== Saccharomyces cerevisiae CUS1 (Cold sensitive U2 snRNA suppressor 1) ==

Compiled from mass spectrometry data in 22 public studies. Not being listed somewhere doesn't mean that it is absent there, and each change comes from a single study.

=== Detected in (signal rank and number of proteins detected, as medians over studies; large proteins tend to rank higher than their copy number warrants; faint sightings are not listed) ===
* cultured cells  #2100 of 3800 (17 studies, middle half 1900 to 2500)

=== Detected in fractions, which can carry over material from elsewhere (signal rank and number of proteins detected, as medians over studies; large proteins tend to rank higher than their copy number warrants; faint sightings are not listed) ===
* cultured cells, chromatin  #1300 of 4600 (1 study)

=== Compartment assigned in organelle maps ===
* nucleus  yeast cells

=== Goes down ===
* Zeocin vs untreated, in wild-type cells, in chromatin fraction of alpha-factor G1-arrested Saccharomyces cerevisiae cells: 1.3× (n=3)

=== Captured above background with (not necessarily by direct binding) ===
* FLAG-tagged Jlp2 pull-down vs HA-tagged Jlp2 control, in anti-FLAG pull-downs from Saccharomyces cerevisiae cells: 6× (n=4)

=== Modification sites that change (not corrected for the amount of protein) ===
* S114 phosphorylation (Q02554): 8 days of starvation vs exponential growth, both untreated, in Saccharomyces cerevisiae cells grown in SD medium: quantified only in day 8 untreated (n=3)
* S114 phosphorylation (Q02554): starvation vs exponential growth, in Saccharomyces cerevisiae BY4741 cells: 7.8× higher (n=2)
* T112 phosphorylation (Q02554): 8 days of starvation vs exponential growth, both untreated, in Saccharomyces cerevisiae cells grown in SD medium: 21× higher (n=3)
* T112 phosphorylation (Q02554): starvation vs exponential growth, in Saccharomyces cerevisiae BY4741 cells: 10× higher (n=2)